pma-1, Plasma membrane ATPase, Neurospora crassa

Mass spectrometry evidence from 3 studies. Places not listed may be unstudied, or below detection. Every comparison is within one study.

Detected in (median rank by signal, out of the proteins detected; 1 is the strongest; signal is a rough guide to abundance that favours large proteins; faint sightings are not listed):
• cultured cells | no. 14 of 3200 (2 studies, 12 to 16)
• conidia | no. 49 of 3600 (1 study)
• mycelium | no. 52 of 3600 (1 study)